Title: LOC106562540, Myelin expression factor 2-like isoform X1 in Salmo salar [A0A1S3KWH0]

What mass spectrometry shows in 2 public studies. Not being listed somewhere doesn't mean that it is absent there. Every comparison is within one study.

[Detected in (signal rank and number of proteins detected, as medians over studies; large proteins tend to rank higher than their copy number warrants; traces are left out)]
skin mucus [#560 of 860 (1 study)]
cerebellum [#3200 of 9300 (1 study)]
pituitary gland [#3400 of 9400 (1 study)]
telencephalon [#6300 of 9700 (1 study)]